Small ribosomal subunit protein mS39 (ptcd3), Danio rerio [Q32LU7]

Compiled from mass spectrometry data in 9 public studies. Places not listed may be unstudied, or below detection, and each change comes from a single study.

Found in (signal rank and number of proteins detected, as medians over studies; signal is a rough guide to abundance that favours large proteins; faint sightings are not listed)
• brain — #440 of 800 (1 study)
• PAC2 cells — #1400 of 6400 (1 study)
• gastrointestinal tract — #1100 of 1700 (1 study)
• embryo — #2100 of 5700 (2 studies, 1200 to 2900)
• ventricle — #2200 of 5000 (1 study)
• liver — #2700 of 5200 (1 study)
• larva — #2900 of 6000 (1 study)
• larval trunk — #2800 of 5700 (1 study)
• atrium — #3000 of 5300 (1 study)

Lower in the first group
• zebrafish PAC2 embryonic cell line cultured cells | day 28 (late stationary phase) vs day 4 (early exponential phase) | 1.6-fold (n=3)
• zebrafish PAC2 embryonic cell line cultured cells | day 18 (early stationary phase) vs day 7 (mid-exponential phase) | 1.8-fold (n=3)